== MRPL47 (Large ribosomal subunit protein uL29m), Bos taurus ==

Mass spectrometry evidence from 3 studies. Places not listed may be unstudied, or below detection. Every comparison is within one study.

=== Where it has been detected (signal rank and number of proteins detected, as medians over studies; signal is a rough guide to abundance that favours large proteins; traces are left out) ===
myoblasts; rank 2000 of 4800 (1 study)
kidney; rank 2800 of 5200 (1 study)

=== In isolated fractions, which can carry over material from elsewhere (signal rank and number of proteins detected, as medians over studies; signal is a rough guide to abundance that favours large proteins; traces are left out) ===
heart, mitochondria; rank 920 of 3500 (1 study)